Arabidopsis thaliana Ras-related protein RABA6a (RABA6A)

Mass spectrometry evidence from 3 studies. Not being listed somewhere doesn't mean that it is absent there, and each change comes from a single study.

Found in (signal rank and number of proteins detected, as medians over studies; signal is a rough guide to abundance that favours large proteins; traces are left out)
root: #3200 of 6200 (2 studies, 1500 to 4900)

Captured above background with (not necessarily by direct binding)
streptavidin pull-downs from roots of Arabidopsis thaliana seedlings fed biotin; CASP1-TurboID vs cytosolic TurboID: quantified only in CASP1-TurboID (n=3)
streptavidin pull-downs from roots of Arabidopsis thaliana seedlings fed biotin; CASP1-TurboID vs plasma membrane TurboID (SYP122): quantified only in CASP1-TurboID (n=3)